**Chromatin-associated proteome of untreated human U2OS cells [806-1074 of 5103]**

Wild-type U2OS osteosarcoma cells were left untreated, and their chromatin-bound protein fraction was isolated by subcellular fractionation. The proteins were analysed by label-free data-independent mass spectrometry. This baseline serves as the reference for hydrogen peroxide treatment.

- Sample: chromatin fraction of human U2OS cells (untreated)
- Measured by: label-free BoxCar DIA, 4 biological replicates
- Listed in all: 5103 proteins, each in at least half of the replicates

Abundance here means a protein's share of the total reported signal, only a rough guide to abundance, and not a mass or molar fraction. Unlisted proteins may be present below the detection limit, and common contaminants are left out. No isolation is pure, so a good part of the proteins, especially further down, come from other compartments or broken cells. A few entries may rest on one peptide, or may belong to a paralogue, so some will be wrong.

- DNA replication licensing factor MCM4 (MCM4): 0.016%, usual location: nucleus and chromosome
- Protein FAM186A (FAM186A): 0.016%
- Nck-associated protein 1 (NCKAP1): 0.016%, usual location: cell membrane and cell projection
- Pre-mRNA-splicing factor 38B (PRPF38B): 0.016%, usual location: nucleus
- SURP and G-patch domain-containing protein 1 (SUGP1): 0.016%, usual location: nucleus
- Malate dehydrogenase, mitochondrial (MDH2): 0.016%, usual location: mitochondrion
- Aurora kinase B (AURKB): 0.016%, usual location: nucleus and chromosome
- Golgi apparatus protein 1 (GLG1): 0.015%, usual location: Golgi and cytoplasm
- 182 kDa tankyrase-1-binding protein (TNKS1BP1): 0.015%, usual location: nucleus and cytoplasm
- Ephrin type-A receptor 2 (EPHA2/EPHB2/EPHB4): 0.015%, usual location: cell membrane and cell projection
- ATP-citrate synthase (ACLY): 0.015%, usual location: cytoplasm and cytosol
- U3 small nucleolar ribonucleoprotein protein MPP10 (MPHOSPH10): 0.015%, usual location: nucleus and nucleolus
- DnaJ homolog subfamily C member 7 (DNAJC7): 0.015%, usual location: cytoplasm and nucleus
- Pre-mRNA-splicing factor CWC22 homolog (CWC22): 0.015%, usual location: nucleus
- DNA repair protein RAD50 (RAD50): 0.015%, usual location: nucleus and chromosome
- Serine/threonine-protein kinase PRP4 homolog (PRP4K): 0.015%, usual location: nucleus and chromosome
- Testis-specific Y-encoded protein 2 (TSPY2/TSPY3/TSPY4/…): 0.015%, usual location: cytoplasm and nucleus
- Large ribosomal subunit protein uL11 (RPL12): 0.015%, usual location: cytoplasm
- RuvB-like 1 (RUVBL1): 0.015%, usual location: nucleus and nucleoplasm
- Ribosomal RNA-processing protein 8 (RRP8): 0.015%, usual location: nucleus and nucleolus
- Pre-mRNA-splicing factor ATP-dependent RNA helicase DHX16 (DHX16): 0.015%, usual location: nucleus and nucleoplasm
- Ubiquitin-conjugating enzyme E2 D3 (UBE2D3): 0.015%, usual location: cell membrane and endosome membrane
- Peripheral plasma membrane protein CASK (CASK): 0.015%, usual location: nucleus and cytoplasm
- Thymidylate synthase (TYMS): 0.015%, usual location: nucleus and cytoplasm
- Replication factor C subunit 1 (RFC1): 0.015%, usual location: nucleus
- Actin-related protein 2/3 complex subunit 3 (ARPC3): 0.015%, usual location: cytoplasm and cytoskeleton
- Lysine-specific histone demethylase 1A (KDM1A): 0.015%, usual location: nucleus and chromosome
- Valine--tRNA ligase (VARS1): 0.015%
- Importin subunit alpha-6 (KPNA5/KPNA6): 0.015%, usual location: cytoplasm
- Bromodomain-containing protein 7 (BRD7): 0.015%, usual location: nucleus and chromosome
- Ras-related protein Rab-35 (RAB35): 0.015%, usual location: cell membrane and membrane
- Glutamate dehydrogenase 1, mitochondrial (GLUD1): 0.015%, usual location: mitochondrion and endoplasmic reticulum
- Small ribosomal subunit protein mS23 (MRPS23): 0.015%, usual location: mitochondrion
- Nucleolar complex protein 3 homolog (NOC3L): 0.015%, usual location: nucleus and nucleolus
- NADH dehydrogenase [ubiquinone] flavoprotein 1, mitochondrial (NDUFV1): 0.015%, usual location: mitochondrion
- Fermitin family homolog 2 (FERMT2): 0.015%, usual location: cytoplasm and cell cortex
- Sister chromatid cohesion protein PDS5 homolog B (PDS5B): 0.015%, usual location: nucleus
- SR-related and CTD-associated factor 4 (SCAF4): 0.015%, usual location: nucleus
- E3 ubiquitin-protein ligase RBBP6 (RBBP6): 0.015%, usual location: nucleus and nucleolus
- Protein ELYS (AHCTF1): 0.015%, usual location: cytoplasm and nucleus
- PHD and RING finger domain-containing protein 1 (PHRF1): 0.015%
- General transcription factor 3C polypeptide 2 (GTF3C2): 0.015%, usual location: nucleus
- N-acylneuraminate cytidylyltransferase (CMAS): 0.015%, usual location: nucleus
- Set1/Ash2 histone methyltransferase complex subunit ASH2 (ASH2L): 0.015%, usual location: nucleus
- AT-rich interactive domain-containing protein 2 (ARID2): 0.015%, usual location: nucleus
- Core histone macro-H2A.2 (MACROH2A2): 0.015%, usual location: nucleus and chromosome
- Tropomyosin alpha-4 chain (TPM4): 0.015%, usual location: cytoplasm and cytoskeleton
- Lamina-associated polypeptide 2, isoforms beta/gamma (TMPO): 0.015%, usual location: nucleus and cytoplasm
- Neuroguidin (NGDN): 0.015%, usual location: nucleus and nucleolus
- RNA-binding protein EWS (EWSR1): 0.014%, usual location: nucleus and cytoplasm
- EH domain-containing protein 1 (EHD1): 0.014%, usual location: recycling endosome membrane and early endosome membrane
- Protein kinase C and casein kinase substrate in neurons protein 3 (PACSIN3): 0.014%, usual location: cytoplasm and cell membrane
- U6 snRNA-associated Sm-like protein LSm6 (LSM6): 0.014%, usual location: cytoplasm and nucleus
- 1-phosphatidylinositol 4,5-bisphosphate phosphodiesterase beta-3 (PLCB3): 0.014%, usual location: cytoplasm and membrane
- Apoptosis inhibitor 5 (API5): 0.014%, usual location: nucleus and cytoplasm
- Transcription initiation factor TFIID subunit 2 (TAF2): 0.014%, usual location: nucleus
- SUMO-conjugating enzyme UBC9 (UBE2I): 0.014%, usual location: nucleus and cytoplasm
- Double-strand break repair protein MRE11 (MRE11): 0.014%, usual location: nucleus and chromosome
- Inhibitor of growth protein 5 (ING5): 0.014%, usual location: nucleus and chromosome
- Transformation/transcription domain-associated protein (TRRAP): 0.014%, usual location: nucleus
- Probable ATP-dependent RNA helicase DDX56 (DDX56): 0.014%, usual location: nucleus and nucleolus
- Cyclin-dependent kinase 2 (CDK2): 0.014%, usual location: cytoplasm and cytoskeleton
- GTP-binding protein 4 (GTPBP4): 0.014%, usual location: nucleus and nucleolus
- Cullin-4A (CUL4A/CUL4B): 0.014%
- PHD finger protein 20-like protein 1 (PHF20L1): 0.014%, usual location: nucleus
- Vigilin (HDLBP): 0.014%, usual location: cytoplasm and nucleus
- Centromere protein F (CENPF): 0.014%, usual location: cytoplasm and perinuclear region
- Ras-related protein Rap-1b (RAP1B/RAP1A): 0.014%, usual location: cell membrane and cytoplasm
- Lon protease homolog, mitochondrial (LONP1): 0.014%, usual location: mitochondrion
- Dimethyladenosine transferase (DIMT1): 0.014%, usual location: nucleus and nucleoplasm
- Rac GTPase-activating protein 1 (RACGAP1): 0.014%, usual location: nucleus and cytoplasm
- Serine/threonine-protein kinase VRK1 (VRK1): 0.014%, usual location: nucleus and cytoplasm
- DNA ligase 3 (LIG3): 0.014%, usual location: mitochondrion and nucleus
- Thioredoxin domain-containing protein 5 (TXNDC5): 0.014%, usual location: endoplasmic reticulum
- Asparagine--tRNA ligase, cytoplasmic (NARS1): 0.014%, usual location: cytoplasm
- La-related protein 1 (LARP1): 0.014%, usual location: cytoplasm and cytoplasmic granule
- THO complex subunit 3 (THOC3): 0.014%, usual location: nucleus
- Peregrin (BRPF1/BRPF3): 0.014%, usual location: nucleus and chromosome
- Cilia- and flagella-associated protein 20 (CFAP20): 0.014%, usual location: nucleus and cytoplasm
- Splicing factor 3B subunit 5 (SF3B5): 0.014%, usual location: nucleus
- General transcription factor 3C polypeptide 3 (GTF3C3): 0.014%, usual location: nucleus
- Large ribosomal subunit protein uL14 (RPL23): 0.014%, usual location: cytoplasm
- Radixin (RDX): 0.014%, usual location: cell membrane and cytoplasm
- RNA-binding protein 26 (RBM26): 0.014%
- High mobility group protein 20A (HMG20A): 0.014%, usual location: nucleus
- Reticulon-4 (RTN4): 0.014%, usual location: endoplasmic reticulum and cell membrane
- Replication factor C subunit 3 (RFC3): 0.014%, usual location: nucleus
- Small ribosomal subunit protein uS17 (RPS11): 0.014%, usual location: cytoplasm and nucleus
- Fructose-bisphosphate aldolase A (ALDOA): 0.014%, usual location: cytoplasm and myofibril
- Nucleoporin NUP35 (NUP35): 0.014%, usual location: nucleus and nuclear pore complex
- Isoform of P29375, Lysine-specific demethylase 5A (KDM5A): 0.014%
- Actin-binding protein WASF2 (WASF2): 0.014%, usual location: cytoplasm and cytoskeleton
- Regulator of nonsense transcripts 1 (UPF1): 0.014%, usual location: cytoplasm and p-body
- Eukaryotic translation initiation factor 3 subunit K (EIF3K): 0.014%, usual location: nucleus and cytoplasm
- ADP-ribosylation factor 4 (ARF4/ARF5): 0.014%, usual location: Golgi and membrane
- Dynamin-2 (DNM2/DNM1): 0.014%, usual location: cytoplasm and cytoskeleton
- Actin-related protein 2/3 complex subunit 5-like protein (ARPC5L): 0.014%, usual location: cytoplasm and cytoskeleton
- Eukaryotic translation initiation factor 3 subunit H (EIF3H): 0.014%, usual location: cytoplasm
- TP53-binding protein 1 (TP53BP1): 0.014%, usual location: nucleus and chromosome
- Protein scribble homolog (SCRIB): 0.014%, usual location: cell membrane and cell junction
- Receptor-type tyrosine-protein phosphatase F (PTPRF): 0.013%, usual location: membrane
- Guanine nucleotide-binding protein G(s) subunit alpha isoforms short (GNAS): 0.013%, usual location: cell membrane
- Mitochondrial inner membrane m-AAA protease component AFG3L2 (AFG3L2): 0.013%, usual location: mitochondrion
- Small ribosomal subunit protein mS34 (MRPS34): 0.013%, usual location: mitochondrion
- BUD13 homolog (BUD13): 0.013%, usual location: nucleus
- Large ribosomal subunit protein eL8 (RPL7A): 0.013%, usual location: cytoplasm
- Peroxiredoxin-2 (PRDX2/PRDX1): 0.013%, usual location: cytoplasm
- U3 small nucleolar RNA-associated protein 6 homolog (UTP6): 0.013%, usual location: nucleus and nucleolus
- Transcriptional enhancer factor TEF-1 (TEAD1/TEAD3): 0.013%, usual location: nucleus
- Anillin (ANLN): 0.013%, usual location: nucleus and cytoplasm
- Ras GTPase-activating protein 1 (RASA1): 0.013%, usual location: cytoplasm
- Protein numb homolog (NUMB): 0.013%, usual location: cell membrane and endosome membrane
- Kinesin-like protein KIF23 (KIF23): 0.013%, usual location: nucleus and cytoplasm
- Cytochrome b-c1 complex subunit 1, mitochondrial (UQCRC1): 0.013%, usual location: mitochondrion
- RNA polymerase-associated protein CTR9 homolog (CTR9): 0.013%, usual location: nucleus
- Integrator complex subunit 13 (INTS13): 0.013%, usual location: nucleus and cytoplasm
- UDP-N-acetylglucosamine--peptide N-acetylglucosaminyltransferase 110 kDa subunit (OGT): 0.013%, usual location: nucleus and cytoplasm
- RNA-binding protein FXR2 (FXR2): 0.013%, usual location: cytoplasm and cytoplasmic ribonucleoprotein granule
- Nucleolar transcription factor 1 (UBTF): 0.013%, usual location: nucleus and nucleolus
- Condensin complex subunit 2 (NCAPH): 0.013%, usual location: nucleus and cytoplasm
- Huntingtin-interacting protein 1 (HIP1): 0.013%, usual location: cytoplasm and nucleus
- General transcription factor 3C polypeptide 4 (GTF3C4): 0.013%, usual location: nucleus
- Fibronectin (FN1): 0.013%, usual location: secreted and extracellular space
- Structural maintenance of chromosomes protein 2 (SMC2): 0.013%, usual location: nucleus and cytoplasm
- Small ribosomal subunit protein eS27 (RPS27/RPS27L): 0.013%, usual location: cytoplasm and nucleus
- Ras-related protein Rab-1A (RAB1A): 0.013%, usual location: Golgi and endoplasmic reticulum
- M-phase phosphoprotein 6 (MPHOSPH6): 0.013%, usual location: nucleus and nucleolus
- Mediator of RNA polymerase II transcription subunit 23 (MED23): 0.013%, usual location: nucleus
- S1 RNA-binding domain-containing protein 1 (SRBD1): 0.013%
- Mitochondrial-processing peptidase subunit alpha (PMPCA): 0.013%, usual location: mitochondrion
- Activator of basal transcription 1 (ABT1): 0.013%, usual location: nucleus and nucleolus
- A-kinase anchor protein 17A (AKAP17A): 0.013%, usual location: nucleus
- Nucleolar protein 14 (NOP14): 0.013%, usual location: nucleus and nucleolus
- Clathrin interactor 1 (CLINT1): 0.013%, usual location: cytoplasm and perinuclear region
- RNA-binding protein 45 (RBM45): 0.013%, usual location: cytoplasm and nucleus
- E3 SUMO-protein ligase NSE2 (NSMCE2): 0.013%, usual location: nucleus and chromosome
- Bromodomain and PHD finger-containing protein 3 (BRPF3): 0.013%, usual location: nucleus
- Protein CMSS1 (CMSS1): 0.013%
- Fibrous sheath-interacting protein 2 (FSIP2): 0.013%
- Actin-related protein 2/3 complex subunit 1A (ARPC1A): 0.013%, usual location: cytoplasm and cytoskeleton
- Isoleucine--tRNA ligase, cytoplasmic (IARS1): 0.013%, usual location: cytoplasm and cytosol
- Protein flightless-1 homolog (FLII): 0.013%, usual location: nucleus and cytoplasm
- Chromodomain-helicase-DNA-binding protein 2 (CHD2): 0.013%, usual location: nucleus
- Chromodomain Y-like protein (CDYL): 0.013%, usual location: nucleus and chromosome
- Septin-9 (SEPTIN9): 0.013%, usual location: cytoplasm and cytoskeleton
- Alpha-1,6-mannosyl-glycoprotein 2-beta-N-acetylglucosaminyltransferase (MGAT2): 0.013%, usual location: Golgi
- Serine--tRNA ligase, cytoplasmic (SARS1): 0.012%, usual location: cytoplasm and nucleus
- Cleavage stimulation factor subunit 2 tau variant (CSTF2T): 0.012%, usual location: nucleus
- Citron Rho-interacting kinase (CIT): 0.012%, usual location: cytoplasm
- Emerin (EMD): 0.012%, usual location: nucleus
- Unconventional myosin-XVIIIa (MYO18A): 0.012%, usual location: Golgi and cytoplasm
- Splicing factor, suppressor of white-apricot homolog (SFSWAP): 0.012%, usual location: nucleus
- RNA polymerase-associated protein LEO1 (LEO1): 0.012%, usual location: nucleus
- UPF0598 protein C8orf82 (C8orf82): 0.012%
- Core-binding factor subunit beta (CBFB): 0.012%, usual location: nucleus
- Msx2-interacting protein (SPEN): 0.012%, usual location: nucleus
- pre-rRNA 2'-O-ribose RNA methyltransferase FTSJ3 (FTSJ3): 0.012%, usual location: nucleus and nucleolus
- RalBP1-associated Eps domain-containing protein 1 (REPS1): 0.012%, usual location: membrane and clathrin-coated pit
- Large ribosomal subunit protein eL28 (RPL28): 0.012%, usual location: cytoplasm
- Sister chromatid cohesion protein PDS5 homolog A (PDS5A/PDS5B): 0.012%, usual location: nucleus
- Caveolae-associated protein 1 (CAVIN1): 0.012%, usual location: membrane and caveola
- THO complex subunit 6 (THOC6): 0.012%, usual location: nucleus
- Dolichyl-diphosphooligosaccharide--protein glycosyltransferase subunit DAD1 (DAD1): 0.012%, usual location: endoplasmic reticulum
- Large ribosomal subunit protein uL22 (RPL17): 0.012%, usual location: cytoplasm
- NADH dehydrogenase [ubiquinone] 1 alpha subcomplex subunit 9, mitochondrial (NDUFA9): 0.012%, usual location: mitochondrion
- FAST kinase domain-containing protein 2, mitochondrial (FASTKD2): 0.012%, usual location: mitochondrion
- Non-structural maintenance of chromosomes element 4 homolog A (NSMCE4A): 0.012%, usual location: nucleus and chromosome
- DnaJ homolog subfamily C member 9 (DNAJC9): 0.012%, usual location: nucleus and cytoplasm
- Vesicle-associated membrane protein-associated protein B/C (VAPB/VAPA): 0.012%, usual location: endoplasmic reticulum
- Dehydrogenase/reductase SDR family member 2, mitochondrial (DHRS2): 0.012%, usual location: mitochondrion and nucleus
- ATP-dependent RNA helicase DDX51 (DDX51): 0.012%, usual location: nucleus and nucleolus
- Vesicle-associated membrane protein-associated protein A (VAPA): 0.012%, usual location: endoplasmic reticulum and cell membrane
- Eukaryotic translation initiation factor 4E (EIF4E): 0.012%, usual location: cytoplasm and p-body
- ATP-dependent RNA helicase DDX24 (DDX24): 0.012%, usual location: cytoplasm and nucleus
- Zinc finger Ran-binding domain-containing protein 2 (ZRANB2): 0.012%, usual location: nucleus
- Microtubule-actin cross-linking factor 1, isoforms 1/2/3/4/5 (MACF1): 0.012%, usual location: cytoplasm and cytoskeleton
- Merlin (NF2): 0.012%, usual location: cell projection and filopodium membrane
- Structural maintenance of chromosomes protein 5 (SMC5): 0.012%, usual location: nucleus and chromosome
- Ribonucleases P/MRP protein subunit POP1 (POP1): 0.012%, usual location: nucleus and nucleolus
- Polypeptide N-acetylgalactosaminyltransferase 2 (GALNT2): 0.012%, usual location: Golgi and secreted
- Protein FAM98A (FAM98A): 0.012%
- Kanadaptin (SLC4A1AP): 0.012%, usual location: nucleus and cytoplasm
- Serine beta-lactamase-like protein LACTB, mitochondrial (LACTB): 0.012%, usual location: mitochondrion
- Calponin-1 (CNN1): 0.012%
- Tuftelin-interacting protein 11 (TFIP11): 0.012%, usual location: cytoplasm and nucleus
- Eukaryotic peptide chain release factor subunit 1 (ETF1): 0.012%, usual location: cytoplasm
- DNA (cytosine-5)-methyltransferase 3B (DNMT3B/DNMT3A): 0.012%, usual location: nucleus
- Nipped-B-like protein (NIPBL): 0.012%, usual location: nucleus and chromosome
- Mitochondrial-processing peptidase subunit beta (PMPCB): 0.012%, usual location: mitochondrion
- Smad nuclear-interacting protein 1 (SNIP1): 0.012%, usual location: nucleus
- E1A-binding protein p400 (EP400): 0.012%, usual location: nucleus
- RNA-binding protein PNO1 (PNO1): 0.012%, usual location: nucleus and nucleolus
- NADH dehydrogenase [ubiquinone] iron-sulfur protein 3, mitochondrial (NDUFS3): 0.012%, usual location: mitochondrion
- Testis-expressed protein 10 (TEX10): 0.012%, usual location: nucleus and nucleoplasm
- Guanine nucleotide-binding protein-like 3 (GNL3): 0.012%, usual location: nucleus and nucleolus
- Zinc finger and BTB domain-containing protein 10 (ZBTB10): 0.012%, usual location: nucleus
- SWI/SNF-related matrix-associated actin-dependent regulator of chromatin subfamily A member 1 (SMARCA1): 0.012%, usual location: nucleus and chromosome
- Retinoblastoma-binding protein 5 (RBBP5): 0.012%, usual location: nucleus
- Protein SHQ1 homolog (SHQ1): 0.012%, seen in 2 of 4, usual location: cytoplasm and cytosol
- Protein transport protein Sec24C (SEC24C): 0.012%, usual location: cytoplasmic vesicle and copii-coated vesicle membrane
- Leucine--tRNA ligase, cytoplasmic (LARS1): 0.012%, usual location: cytoplasm
- Solute carrier family 12 member 2 (SLC12A2): 0.012%, usual location: basolateral cell membrane
- Unconventional myosin-Ib (MYO1B): 0.012%
- Cyclin-dependent kinase 9 (CDK9): 0.011%, usual location: nucleus and cytoplasm
- Glucosidase 2 subunit beta (PRKCSH): 0.011%, usual location: endoplasmic reticulum
- Structural maintenance of chromosomes protein 6 (SMC6): 0.011%, usual location: nucleus and chromosome
- Zinc finger MYM-type protein 3 (ZMYM3): 0.011%, usual location: nucleus
- Protein regulator of cytokinesis 1 (PRC1): 0.011%, usual location: nucleus and cytoplasm
- Acyl-coenzyme A thioesterase 9, mitochondrial (ACOT9): 0.011%, usual location: mitochondrion
- Importin subunit alpha-4 (KPNA3/KPNA4): 0.011%, usual location: cytoplasm and nucleus
- ATP-dependent DNA/RNA helicase DHX36 (DHX36): 0.011%, usual location: nucleus and cytoplasm
- RalA-binding protein 1 (RALBP1): 0.011%, usual location: cell membrane and cytoplasm
- Zinc finger MYND domain-containing protein 11 (ZMYND11): 0.011%, usual location: nucleus and chromosome
- Alpha-adducin (ADD1): 0.011%, usual location: cytoplasm and cytoskeleton
- ATP-binding cassette sub-family F member 1 (ABCF1): 0.011%, usual location: cytoplasm and nucleus
- Small ribosomal subunit protein eS25 (RPS25): 0.011%, usual location: cytoplasm
- ATP synthase F(0) complex subunit g, mitochondrial (ATP5MG): 0.011%, usual location: mitochondrion
- Band 4.1-like protein 3 (EPB41L3): 0.011%, usual location: cytoplasm and cytoskeleton
- Helicase MOV-10 (MOV10): 0.011%, usual location: cytoplasm and p-body
- Large ribosomal subunit protein eL32 (RPL32): 0.011%, usual location: cytoplasm
- Mediator of RNA polymerase II transcription subunit 17 (MED17): 0.011%, usual location: nucleus
- AP-1 complex subunit beta-1 (AP1B1): 0.011%, usual location: Golgi and cytoplasmic vesicle
- Spindlin-4 (SPIN4): 0.011%, usual location: cytoplasm and nucleus
- Zinc finger MYM-type protein 4 (ZMYM4): 0.011%
- Histone-lysine N-methyltransferase EHMT1 (EHMT1): 0.011%, usual location: nucleus and chromosome
- Protein kinase C and casein kinase substrate in neurons protein 2 (PACSIN2): 0.011%, usual location: cytoplasm and cytoskeleton
- BAR/IMD domain-containing adapter protein 2 (BAIAP2): 0.011%, usual location: cytoplasm and membrane
- Small ribosomal subunit protein uS14 (RPS29): 0.011%, usual location: cytoplasm and cytosol
- Polycomb protein SUZ12 (SUZ12): 0.011%, usual location: nucleus
- Dynamin-3 (DNM3): 0.011%, usual location: cytoplasm and cytoskeleton
- Transmembrane protein 33 (TMEM33): 0.011%, usual location: endoplasmic reticulum and melanosome
- Casein kinase I isoform delta (CSNK1D/CSNK1E): 0.011%, usual location: cytoplasm and nucleus
- SUN domain-containing protein 2 (SUN2): 0.011%, usual location: nucleus and endosome membrane
- Thy-1 membrane glycoprotein (THY1): 0.011%, usual location: cell membrane
- PHD finger protein 10 (PHF10): 0.011%, usual location: nucleus
- Borealin (CDCA8): 0.011%, usual location: nucleus and nucleolus
- Dedicator of cytokinesis protein 6 (DOCK6/DOCK7): 0.011%, usual location: cytoplasm and perinuclear region
- Histone H1.1 (H1-1): 0.011%, usual location: nucleus and chromosome
- Signal peptidase complex catalytic subunit SEC11A (SEC11A): 0.011%, usual location: endoplasmic reticulum
- Myosin light chain kinase, smooth muscle (MYLK): 0.011%, usual location: cytoplasm and cell projection
- Calcyclin-binding protein (CACYBP): 0.011%, usual location: nucleus and cytoplasm
- PCI domain-containing protein 2 (PCID2): 0.011%, usual location: cytoplasm and nucleus
- Major vault protein (MVP): 0.011%, usual location: cytoplasm and nucleus
- Telomere-associated protein RIF1 (RIF1): 0.011%, usual location: nucleus and chromosome
- Coronin-2A (CORO2A): 0.011%
- Ribosome biogenesis protein BOP1 (BOP1): 0.011%, usual location: nucleus and nucleolus
- RNA-binding protein 4 (RBM4): 0.011%, usual location: nucleus and nucleolus
- E3 ubiquitin-protein ligase TRIP12 (TRIP12): 0.011%, usual location: nucleus and nucleoplasm
- Cyclin-dependent kinase 12 (CDK12): 0.011%, usual location: nucleus
- U6 snRNA-associated Sm-like protein LSm4 (LSM4): 0.011%, usual location: nucleus
- Structural maintenance of chromosomes protein 4 (SMC4): 0.011%, usual location: nucleus and cytoplasm
- Mitochondrial import inner membrane translocase subunit TIM44 (TIMM44): 0.011%, usual location: mitochondrion
- Integrator complex subunit 11 (INTS11): 0.011%, usual location: nucleus and cytoplasm
- Ephrin type-B receptor 2 (EPHB2): 0.011%, usual location: cell membrane and cell projection
- Tyrosine-protein phosphatase non-receptor type 1 (PTPN1): 0.011%, usual location: endoplasmic reticulum
- Eukaryotic translation initiation factor 5A-1 (EIF5A): 0.011%, usual location: cytoplasm and nucleus
- Integrin alpha-3 (ITGA3): 0.011%, usual location: cell membrane and cell projection
- ATPase family AAA domain-containing protein 3A (ATAD3A): 0.011%, usual location: mitochondrion
- Histone-lysine N-methyltransferase NSD3 (NSD3): 0.011%, usual location: nucleus and chromosome
- Putative ATP-dependent RNA helicase DHX57 (DHX57/DHX36): 0.011%
- Protein NipSnap homolog 2 (NIPSNAP2): 0.011%, usual location: mitochondrion
- U4/U6 small nuclear ribonucleoprotein Prp3 (PRPF3): 0.011%, usual location: nucleus
- Large ribosomal subunit protein uL2 (RPL8): 0.011%, usual location: cytoplasm
- DNA dC->dU-editing enzyme APOBEC-3C (APOBEC3C): 0.011%, usual location: nucleus and cytoplasm
- Calponin-2 (CNN2): 0.011%
- NAD-dependent malic enzyme, mitochondrial (ME2): 0.011%, usual location: mitochondrion
- ELKS/Rab6-interacting/CAST family member 1 (ERC1): 0.011%, usual location: cytoplasm and cytoskeleton
- Translationally-controlled tumor protein (TPT1): 0.011%, usual location: cytoplasm
- Glypican-1 (GPC1): 0.011%, usual location: cell membrane and endosome